## Plasminogen (PLG) in Macaca mulatta

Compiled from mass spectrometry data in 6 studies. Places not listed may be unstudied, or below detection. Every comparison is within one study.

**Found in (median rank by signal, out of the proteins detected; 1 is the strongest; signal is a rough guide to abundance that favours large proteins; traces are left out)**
- aqueous humor [#24 of 170 (1 study)]
- femoral vein [#160 of 3300 (1 study)]
- ovary [#240 of 4400 (1 study)]
- aortic arch [#280 of 4800 (1 study)]
- carotid artery [#270 of 4500 (1 study)]
- facial skin [#260 of 3400 (1 study)]
- femoral artery [#260 of 3500 (1 study)]
- uterus [#320 of 4800 (1 study)]
- cerebrospinal fluid [#150 of 750 (1 study)]
- seminal plasma [#240 of 1600 (1 study)]
- lung [#470 of 6200 (1 study)]
- fallopian tube [#500 of 6400 (1 study)]
- liver [#440 of 4900 (1 study)]
- thyroid gland [#460 of 5000 (1 study)]
- heart [#420 of 3300 (1 study)]
- ileocecum [#620 of 5300 (1 study)]
- cecum [#760 of 6500 (1 study)]
- adrenal gland [#820 of 7100 (1 study)]
- stomach [#810 of 6600 (1 study)]
- kidney [#780 of 5900 (1 study)]
- skin of back [#750 of 5300 (1 study)]
- spleen [#940 of 6400 (1 study)]
- thymus [#980 of 6800 (1 study)]
- pituitary gland [#1000 of 7200 (1 study)]
- duodenum [#1000 of 5900 (1 study)]
- pancreas [#1200 of 5300 (1 study)]
- skeletal muscle [#1400 of 2000 (1 study)]
- hypothalamus [#3100 of 6100 (1 study)]
- frontal pole [#3400 of 6000 (1 study)]
- superior temporal gyrus [#3700 of 6000 (1 study)]
- supramarginal gyrus [#4000 of 6200 (1 study)]

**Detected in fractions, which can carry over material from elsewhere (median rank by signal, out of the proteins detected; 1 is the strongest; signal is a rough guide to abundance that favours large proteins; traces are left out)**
- amniotic fluid, depleted of abundant proteins [#14 of 1300 (1 study)]
- blood plasma, depleted of abundant proteins [#12 of 300 (1 study)]

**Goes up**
- rejection ongoing vs surviving non-rejected graft [aqueous humor of rhesus macaques with porcine corneal xenografts]: 2× (n=5)
- graft rejection vs surviving non-rejected graft [aqueous humor of rhesus macaques with porcine corneal xenografts]: 1.8× (n=5)

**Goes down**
- gestation day 110 vs day 85 [albumin-depleted amniotic fluid from pregnant rhesus macaques]: 1.6× (n=7)
- gestation day 135 vs day 85 [albumin-depleted amniotic fluid from pregnant rhesus macaques]: 1.4× (n=7)